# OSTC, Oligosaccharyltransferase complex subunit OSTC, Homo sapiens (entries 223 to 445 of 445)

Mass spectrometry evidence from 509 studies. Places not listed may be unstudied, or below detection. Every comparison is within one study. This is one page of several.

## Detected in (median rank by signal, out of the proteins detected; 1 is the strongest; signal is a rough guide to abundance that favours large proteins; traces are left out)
• ovarian carcinoma; rank 2400 of 4400 (1 study)
• glioblastoma; rank 3400 of 8300 (2 studies, 2900 to 3900)
• hTERT RPE-1 cells; rank 3100 of 7100 (3 studies, 850 to 4500)
• Panc 10.05 cells; rank 2700 of 5500 (1 study)
• MM6 cells; rank 2900 of 5900 (1 study)
• U-937 cells; rank 2900 of 5800 (1 study)
• KG-1a cells; rank 2900 of 6000 (1 study)
• SK-MEL-28 cells; rank 3200 of 7000 (2 studies, 1700 to 4600)
• DU145 cells; rank 3000 of 6200 (2 studies, 2300 to 3700)
• HEL92.1.7 cells; rank 2900 of 5800 (1 study)
• A549-ACE2 cells (Homo sapiens with Severe acute respiratory syndrome coronavirus 2); rank 2800 of 5400 (2 studies)
• esophagus; rank 3000 of 6000 (1 study)
• SK-BR-3 cells; rank 2900 of 5700 (2 studies, 2100 to 3700)
• dermal microvascular endothelial cells; rank 3200 of 6700 (2 studies, 2900 to 3400)
• MelJuSo cells; rank 2800 of 5000 (2 studies, 2000 to 3500)
• MDA-MB-231-LM2 cells; rank 2900 of 5600 (1 study)
• 1321N1 cells; rank 4100 of 11000 (1 study)
• BT-20 cells; rank 2500 of 4000 (1 study)
• induced hepatocytes; rank 3000 of 5900 (1 study)
• OE19 cells; rank 2300 of 3200 (1 study)
• Huh7 cells (Homo sapiens with MERS coronavirus); rank 3300 of 6900 (1 study)
• U251 cells; rank 3200 of 6600 (2 studies, 2900 to 3600)
• melanoma; rank 3100 of 6100 (2 studies, 2100 to 4100)
• iPSC-derived astrocytes (Homo sapiens with JC polyomavirus); rank 3500 of 7600 (1 study)
• MCF7 and T47D cells; rank 3400 of 7400 (1 study)
• iPSC-derived neuronal cells; rank 3500 of 7600 (1 study)
• ARPE-19 cells; rank 3300 of 6600 (2 studies, 920 to 5600)
• pheochromocytoma cells; rank 2400 of 3600 (1 study)
• N/TERT keratinocytes; rank 2800 of 4700 (1 study)
• kidney cortex; rank 3200 of 6200 (1 study)
• Ramos cells; rank 3300 of 6600 (3 studies, 1900 to 4600)
• Caco-2 cells; rank 3000 of 5200 (5 studies, 1100 to 3500)
• ML-2 cells; rank 3100 of 5800 (1 study)
• transplanted colon organoids; rank 2800 of 4700 (1 study)
• SKM-1 cells; rank 3200 of 6000 (1 study)
• pericytes; rank 3300 of 6500 (1 study)
• SIG-M5 cells; rank 3200 of 5800 (1 study)
• OCI-AML5 cells; rank 3300 of 5900 (1 study)
• KG-1 cells; rank 3300 of 6000 (1 study)
• PC-3 cells; rank 3700 of 7500 (4 studies, 2000 to 4300)
• heart; rank 2800 of 4400 (1 study)
• A549 cells (Homo sapiens with Simian adenovirus Y25 with Severe acute respiratory syndrome coronavirus 2); rank 3500 of 6400 (1 study)
• LNCaP cells; rank 3500 of 6600 (3 studies, 2300 to 3700)
• cultured adipocytes; rank 3400 of 6000 (1 study)
• NCI-H2030 cells; rank 3500 of 6200 (1 study)
• pancreatic stroma; rank 3200 of 5300 (1 study)
• SW1463 cells; rank 4100 of 8600 (1 study)
• cardiac organoids; rank 3600 of 6600 (1 study)
• anterior lens capsule; rank 3300 of 5500 (1 study)
• acute myeloid leukemia cells; rank 3000 of 4300 (1 study)
• T cells; rank 3300 of 5100 (1 study)
• TT cells; rank 4100 of 8100 (1 study)
• Huh7 cells (Homo sapiens with SARS coronavirus); rank 3700 of 6500 (1 study)
• HFFF-TERT fibroblasts (Homo sapiens with Human betaherpesvirus 5); rank 4100 of 7800 (1 study)
• A549-hACE2 cells; rank 3800 of 6700 (1 study)
• pericytes (Homo sapiens with Severe acute respiratory syndrome coronavirus 2); rank 3700 of 6500 (1 study)
• pericytes (Homo sapiens with Human immunodeficiency virus 1 with Severe acute respiratory syndrome coronavirus 2); rank 3800 of 6500 (1 study)
• SNU-C5 cells (Homo sapiens with Escherichia coli); rank 4500 of 9100 (1 study)
• THP-1 macrophages (Homo sapiens with Vaccinia virus); rank 4000 of 7200 (1 study)
• GAMG cells; rank 4100 of 7400 (1 study)
• RKO cells; rank 4100 of 7300 (2 studies, 3300 to 4900)
• HFFF-TERT fibroblasts (Homo sapiens with Vaccinia virus); rank 3600 of 5800 (1 study)
• A549-hACE2 cells (Homo sapiens with Severe acute respiratory syndrome coronavirus 2); rank 3900 of 6700 (1 study)
• T-REx-293 cells; rank 4000 of 7100 (2 studies, 2700 to 5400)
• skull; rank 3400 of 5100 (1 study)
• induced neurons; rank 3600 of 5400 (2 studies, 2200 to 5000)
• SNU-C5 cells; rank 4400 of 8000 (1 study)
• MRC-5 cells; rank 3800 of 5900 (1 study)
• D283 Med cells; rank 4800 of 9600 (1 study)
• heart left ventricle; rank 3700 of 5600 (2 studies, 2100 to 5300)
• HFFF-TERT fibroblasts; rank 3700 of 5700 (1 study)
• BLM cells; rank 4300 of 7700 (1 study)
• Ewing sarcoma cells; rank 4200 of 7300 (1 study)
• cancer-associated fibroblasts; rank 4000 of 6400 (1 study)
• embryonic stem cells; rank 4500 of 8100 (4 studies, 1100 to 5700)
• interventricular septum; rank 3700 of 5400 (1 study)
• MRC-5 cells (Homo sapiens with Simian adenovirus Y25 with Severe acute respiratory syndrome coronavirus 2); rank 3900 of 5900 (1 study)
• SK-MEL-147 cells; rank 4500 of 8000 (1 study)
• GP2d cells; rank 4000 of 6200 (1 study)
• myocardium; rank 4000 of 6000 (1 study)
• 1BR3-hTERT cells; rank 4400 of 7400 (1 study)
• EBC-1 cells; rank 4300 of 7100 (1 study)
• lung; rank 4800 of 8800 (3 studies, 2200 to 6500)
• T-ALL cells; rank 4500 of 7500 (1 study)
• LM2 cells; rank 4500 of 7400 (1 study)
• NCI-H1975 cells; rank 4800 of 7900 (1 study)
• cancer cell lines; rank 4600 of 6600 (1 study)
• SU.86.86 cells; rank 5200 of 7900 (1 study)
• OCI-Ly1 cells; rank 5200 of 7900 (1 study)
• A431 cells; rank 5200 of 7900 (1 study)
• iPSC-derived neural cells; rank 5400 of 8300 (1 study)
• NCI-H660 cells; rank 5800 of 9500 (1 study)
• foreskin fibroblasts; rank 5700 of 9000 (1 study)
• embryoid bodies; rank 6000 of 9000 (1 study)
• kidney tubular epithelial cells; rank 6400 of 9200 (1 study)

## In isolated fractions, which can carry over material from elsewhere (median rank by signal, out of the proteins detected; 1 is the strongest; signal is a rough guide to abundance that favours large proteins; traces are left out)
• NB-EBC1 cells, plasma membrane; rank 200 of 5000 (1 study)
• MRC-5 cells, membranes; rank 160 of 2800 (1 study)
• SK-N-BE(2)-C cells, plasma membrane; rank 240 of 4900 (1 study)
• SK-N-AS cells, plasma membrane; rank 290 of 4400 (1 study)
• Kelly cells, plasma membrane; rank 300 of 3400 (1 study)
• IMR-90 cells, insoluble fraction; rank 450 of 7300 (1 study)
• NLF cells, plasma membrane; rank 360 of 4300 (1 study)
• HEK293T cells, mitochondria; rank 320 of 2900 (1 study)
• NGP cells, plasma membrane; rank 470 of 5500 (1 study)
• engineered vascular tissue, ECM-enriched extract (guanidine); rank 590 of 7800 (1 study)
• SH-SY5Y cells, plasma membrane; rank 450 of 4600 (1 study)
• fibroblasts, mitochondria-enriched membranes; rank 380 of 3100 (1 study)
• myoblasts, membranes; rank 390 of 3000 (1 study)
• K562 cells, mitochondria insoluble fraction; rank 380 of 2700 (1 study)
• HEK293F cells, nucleus; rank 540 of 5100 (1 study)
• engineered vascular tissue, soluble extract; rank 690 of 8100 (1 study)
• lung, extracellular vesicles; rank 330 of 1800 (1 study)
• induced pluripotent stem cells, mitochondria-enriched membranes; rank 440 of 3300 (1 study)
• glioblastoma cells, mitochondria-associated membranes; rank 660 of 7500 (1 study)
• IMR-5 cells, plasma membrane; rank 520 of 4500 (1 study)
• neuroblastoma xenograft, plasma membrane; rank 550 of 4300 (1 study)
• U2OS cells, chromatin; rank 480 of 3100 (1 study)
• IMR-90 cells, soluble fraction; rank 760 of 7100 (1 study)
• NCCIT cells, membranes; rank 560 of 3400 (1 study)
• HEK293F cells, cytoplasm; rank 750 of 5700 (1 study)
• NBL-S cells, plasma membrane; rank 800 of 4800 (1 study)
• U2OS cells, mitochondria-enriched membranes; rank 740 of 3900 (1 study)
• umbilical vein endothelial cells, mitochondria; rank 680 of 2900 (1 study)
• rhabdomyosarcoma cells, membranes; rank 860 of 4500 (1 study)
• K562 cells, mitochondria soluble fraction; rank 620 of 2200 (1 study)
• foreskin fibroblasts, cytoplasm; rank 1200 of 5900 (1 study)

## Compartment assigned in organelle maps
• endoplasmic reticulum; Flp-In 293 cells, MRC-5 cells, fibroblasts, HFFF2 cells, HEK293 cells, iNeurons
• endoplasmic reticulum, including peroxisome; HCC827 cells, NCI-H322 cells, U251 cells

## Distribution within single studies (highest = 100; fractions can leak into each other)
• HBMEC/ciB cells crude membranes 100, hCMEC/D3 cells crude membranes 75, HBMEC/ciB cells plasma membrane 56, hCMEC/D3 cells plasma membrane 49
• hepatocytes 100, hepatic stellate cells 40, liver sinusoidal endothelial cells 24, Kupffer cells 22
• HL-60 cells 100, ME-1 cells 68, EOL-1 cells 65, PLB-985 cells 61, down to SET-2 cells 14
• RPMI-7951 cells 100, SK-MEL-3 cells 86, SH-4 cells 64, SK-MEL-1 cells 46, down to A375 cells 34
• TT cells 100, SU.86.86 cells 36, KYSE-270 cells 13, COR-L24 cells 13
• stromal vascular fraction 100, white adipose tissue 32
• PLC/PRF/5 cells 100, HepG2 cells 70, HuH-6 cells 52, Huh7 cells 50, down to PH5CH hepatocytes 23
• LPS141 cells 100, MCF7 cells 83, K562 cells 64, BLM cells 64, down to A431 cells 40
• HPAC cells 100, AsPC-1 cells 81, MIA PaCa-2 cells 62, Panc 10.05 cells 30, down to SW1990 cells 11
• PLC/PRF/5 cells 100, HepG2 cells 70, Huh-6 cells 53, Huh7 cells 50, down to PH5CM-LTb1 cells 16
• KURAMOCHI cells 100, SK-OV-3 cells 94, IGROV1 cells 81, JHOC-5 cells 68, down to OVSAHO cells 45
• fractions of MDA-MB-231 cells: motile vesicles 100, large extracellular vesicles 49, blebbisomes 32, small extracellular vesicles 2

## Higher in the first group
• human 1BR3-hTERT immortalized fibroblasts; 6 Gy irradiation (48 h) vs untreated, in PBRM1 knockout cells: 1.3x (n=2)
• human 22Rv1 prostate cancer cells; PeS-9 (4 µM, 48 h) vs DMSO vehicle: 1.6x (n=3)
• human ASC/TERT1 adipose-derived mesenchymal stem cells carrying an empty vector; osteogenic induction for 14 days vs growth medium (day 0), mock control cells: 3.3x (n=3)
• human bone marrow-derived mesenchymal stromal cells expanded in culture; adipogenic differentiation (14 days) vs undifferentiated: 2.6x (n=5)
• surgically resected breast tissue from patients with triple-negative breast cancer; triple-negative breast tumor vs matched adjacent non-tumor tissue: 1.7x (n=9)
• human Calu-3 lung adenocarcinoma cells; alpha variant SARS-CoV-2 (3 days) vs not infected: 1.4x (n=3)
• human HAP1 TAP2 knockout cells; IFNγ vs untreated, in TAP2 knockout cells: 1.7x (n=3)
• human HEK293 cells; FLAG-UPF3A overexpression vs wild type: quantified only in UPF3A overexpression (n=4)
• human HEK cells with inducible His-tagged SPG7; doxycycline-induced wild-type SPG7 vs uninduced (DMSO): 1.7x (n=5)
• human HEK293T cells; MG132 vs DMSO in cysteine-free medium: 3.5x (n=4)
• human HT-1080 fibrosarcoma cells; RSL3 vs vehicle (DMSO): 1.4x (n=3)
• induced hepatocytes differentiated from human iPSCs in culture vs human induced pluripotent stem cells; induced hepatocytes vs iPSCs, both control: 2.2x (n=5)
• H9 human embryonic stem cells differentiating into induced neurons by NGN2 induction; day 1 vs day 0 of neuronal differentiation: 1.4x (n=2)
• H9 human embryonic stem cells differentiating into induced neurons by NGN2 induction; day 2 vs day 0 of neuronal differentiation: 1.6x (n=2)
• H9 human embryonic stem cells differentiating into induced neurons by NGN2 induction; day 8 vs day 0 of neuronal differentiation: 1.5x (n=2)
• H9 human embryonic stem cells differentiating into induced neurons by NGN2 induction; day 10 vs day 0 of neuronal differentiation: 1.6x (n=2)
• H9 human embryonic stem cells differentiating into induced neurons by NGN2 induction; day 12 vs day 0 of neuronal differentiation: 1.5x (n=2)
• human Ff-I01 iPSCs differentiated into hepatocyte-like cells in 2D culture; day 4 of differentiation vs day 0 iPSCs: 3.2x (n=2)
• human Ff-I01 iPSCs differentiated into hepatocyte-like cells in 2D culture; day 7 of differentiation vs day 0 iPSCs: 2.4x (n=3)
• human K562 leukemia cells; CDS2 knockout vs control sgRNA: 1.7x (n=4)
• immortalized human KM155C25 skeletal muscle satellite cells; differentiation day 4 (96 h) vs proliferating myoblasts (day -1): 1.4x (n=3)
• human MCF10A cells; TGF-β1 (10 days) vs untreated: 1.7x (n=2)
• primary human myotubes differentiated in culture from skeletal muscle myoblasts in serum-free medium; IGF1 supplementation vs none, day 10 of differentiation: 2.1x (n=4)
• human OCI-Ly18 diffuse large B cell lymphoma cells; DOT1L inhibitor plus EZH2 inhibitor vs DMSO: 1.5x (n=4)
• human PaTu-8988T pancreatic cancer cells; 5 uM brequinar (24 h) vs DMSO: 1.4x (n=3)
• in vitro differentiated human SGBS adipocytes; 10 µM TBBPA vs DMSO (8 days): 3x (n=4)
• in vitro differentiated human SGBS adipocytes; 10 µM TCBPA vs DMSO (8 days): 2x (n=4)
• human SH-SY5Y neuroblastoma cells; retinoic acid in 10% FBS for 6 days vs undifferentiated: 2.9x (n=3)
• human SH-SY5Y neuroblastoma cells; retinoic acid then retinoic acid plus TPA in 10% FBS for 6 days vs undifferentiated: 2.7x (n=3)

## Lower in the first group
• human neural stem cells differentiated in culture for 14 days vs human neural stem cells in culture; 14 days of differentiation (PBS) vs undifferentiated: 1.8x (n=3)
• microdissected parenchymal regions of pancreas from pancreatic ductal adenocarcinoma patients; neoplastic parenchyma vs histologically healthy acinar parenchyma: 3.7x (n=9)
• patient-derived GNS166 glioma stem cells cultured as adherent neural stem cell cultures; 5 µM FRB44 vs untreated: 1.8x (n=4)
• patient-derived GNS166 glioma stem cells cultured as adherent neural stem cell cultures; 5 µM FRB56 vs untreated: 1.7x (n=4)
• 3D spheroids of primary human hepatocytes; serum-free substitute vs fetal bovine serum at seeding, 1 week culture: 1.6x (n=4)
• human HT-29 colorectal adenocarcinoma cells; 25 µM mitragynine (24 h) vs DMSO vehicle: 2x (n=5)
• human HT-29 colorectal adenocarcinoma cells; 50 µM mitragynine (24 h) vs DMSO vehicle: 1.8x (n=5)
• human Huh7.5 hepatoma cells transduced with lentivirus; dengue virus 2 infection vs mock, in empty-vector control cells: 4.2x (n=5)
• human iPSC-derived cells carrying doxycycline-inducible NGN2, cultured feeder-free; day 7 of neuronal induction vs undifferentiated iPSCs: 2x (n=3)
• human KOLF2.1J iPSCs differentiated into neurons in culture; day 10 of neuronal differentiation vs undifferentiated iPSCs: 1.8x (n=5)
• human KOLF2.1J iPSCs differentiated into neurons in culture; day 14 of neuronal differentiation vs undifferentiated iPSCs: 1.7x (n=5)
• human KOLF2.1J iPSCs differentiated into neurons in culture; day 21 of neuronal differentiation vs undifferentiated iPSCs: 2.1x (n=5)
• human Ff-I01 iPSCs differentiated into hepatocyte-like cells in 2D culture; day 13 of differentiation vs day 0 iPSCs: 1.9x (n=3)
• human Ff-I01 iPSCs differentiated into hepatocyte-like cells in 2D culture; day 17 of differentiation vs day 0 iPSCs: 5.7x (n=2)
• human Ff-I01 iPSCs differentiated into hepatocyte-like cells in 2D culture; day 21 of differentiation vs day 0 iPSCs: 7.8x (n=3)
• liver tissue from patients with hepatocellular carcinoma; hepatocellular carcinoma tumor vs adjacent non-tumor tissue: 1.8x (n=124)
• human NCI-H510 small cell lung cancer cells with doxycycline-inducible ONECUT2; ONECUT2 induction with doxycycline vs uninduced: 1.5x (n=4)
• formalin-fixed paraffin-embedded pancreas tissue from people; acinar cell carcinoma vs normal: 2.3x (n=9)
• formalin-fixed paraffin-embedded pancreas tissue from people; pancreatoblastoma vs normal: 3.4x (n=9)
• pancreatic cells differentiated in vitro from human embryonic stem cell line HUES8; day 59 duct-like organoids vs day 13 pancreatic progenitors: 1.4x (n=3)
• human SK-N-BE2 neuroblastoma cells; VZV infection (22 h) vs uninfected: 1.7x (n=4)
• tissue-engineered human veins; reconditioning with whole blood vs decellularized: 2.4x (n=15)

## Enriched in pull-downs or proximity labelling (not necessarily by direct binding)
• GFP pull-downs from human cultured epithelial cells; TXNDC15-GFP pull-down vs control IP: quantified only in TXNDC15-GFP IP (n=2)
• tagged-bait pull-downs from human Flp-In T-REx 293 cells; ADAR1 p110 EAA mutant bait vs GFP control bait, no interferon: quantified only in p110 EAA untreated (n=3)
• tagged-bait pull-downs from human Flp-In T-REx 293 cells; ADAR1 p110 EAA mutant bait vs GFP control bait, interferon treated: quantified only in p110 EAA IFN (n=3)
• anti-FLAG pull-downs from human HaCaT keratinocytes expressing FLAG-tagged dengue virus envelope protein; wild-type envelope pull-down vs control pull-down: 8.9x (n=3)
• anti-FLAG pull-downs from human HaCaT keratinocytes expressing FLAG-tagged dengue virus envelope protein; E273T envelope pull-down vs control pull-down: 13x (n=3)
• anti-Drp1 nanotrap and GFP-Trap pull-downs from soluble lysates of human HEK293 cells; Drp1 nanotrap D7 pull-down vs GFP-Trap control: 2.2x (n=3)
• probe-labelled, click-enriched proteins from human HEK293T cells overexpressing ZDHHC7; ZDHHC7(L57G) vs wild-type ZDHHC7, both labelled with 20-Bz probe: 2.9x (n=4)
• anti-myc pull-downs from human HEK293T cells; EMC1-myc (Bpa variants) pull-down vs empty vector control: 3.7x (n=4)
• anti-FLAG pull-downs from human Huh7 cells expressing FLAG-tagged dengue virus envelope protein; wild-type envelope pull-down vs control pull-down: 9.3x (n=3)
• streptavidin pull-downs from patient-derived glioblastoma culture U3017MG; surface-biotinylated capture vs control capture, hypoxia: quantified only in Surface hypoxia (n=3)
• streptavidin pull-downs from human RCC4 clear cell renal carcinoma cells expressing TurboID fusions; HILPDA-TurboID pull-down vs NES-TurboID pull-down: quantified only in HILPDA bait (n=2)
• anti-HA pull-downs from human SH-SY5Y neuroblastoma cell lysates; HA-Ub-PA probe pull-down vs no-probe control: 2.3x (n=2)
• biotin-azide Neutravidin pull-downs of photo-crosslinked probe-labelled proteins from human SJSA-1 cells; OB-b3 probe (1 µM) vs null probe (20 µM): quantified only in OB-b3 probe (n=4)
• biotin-azide Neutravidin pull-downs of photo-crosslinked probe-labelled proteins from human SJSA-1 cells; PP-2 probe (5 µM) vs null probe (20 µM): quantified only in PP-2 probe (n=4)
• biotin-neutravidin enrichments of photo-crosslinked, clicked proteins from human SJSA-1 osteosarcoma cells; probe PP-2 vs parent compound without probe: quantified only in probe (n=4)

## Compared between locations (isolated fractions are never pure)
• Homo sapiens A549 cells; late vs early endosomes, infected without amphotericin B: 2.2x lower (n=3)
• Homo sapiens CD4+ T cells; membrane/organelle fraction vs cytosol, resting cells: 5.6x higher (n=3)
• cortical brain tissue of healthy adult humans; isolated cerebral vessels vs bulk cortical tissue: 6.3x higher (n=4)
• Homo sapiens; fibroblasts vs embryonic stem cells: 1.9x higher (n=3)
• Homo sapiens HBMEC/ciB cells; plasma membrane vs crude membrane in HBMEC/ciB cells: 1.8x lower (n=3)
• Homo sapiens hCMEC/D3 cells; plasma membrane vs crude membrane in hCMEC/D3 cells: 1.6x lower (n=3)
• Homo sapiens; immortalized HCMEC/D3 cells vs primary HBMVEC: 1.6x lower (n=3)
• Homo sapiens HEK293F cells; nuclear fraction vs cytoplasmic fraction: 1.7x higher (n=4)
• Homo sapiens; HepG2 cells vs PH5CH hepatocytes: 3x higher (n=3)
• Homo sapiens; KURAMOCHI vs OVSAHO cells: 2.1x higher (n=6)
• Homo sapiens; KURAMOCHI vs NIHOVCAR3 cells: 1.7x higher (n=6)
• Homo sapiens; KURAMOCHI vs CAOV3 cells: 1.6x higher (n=6)
• Homo sapiens; liver sinusoidal endothelial cells vs hepatocytes: 2.9x lower (n=3)
• extracellular vesicles from human MDA-MB-231 breast cancer cells; MoVes vs small EVs: 67x higher (n=3)
• Homo sapiens; ductal organoids vs exocrine tissue: 6.3x lower (n=2)
• Homo sapiens; islets vs exocrine tissue, non-pregnant: 3.2x lower (n=6)
• Homo sapiens; whole adipose tissue vs stromal vascular fraction: 2.6x lower (n=7)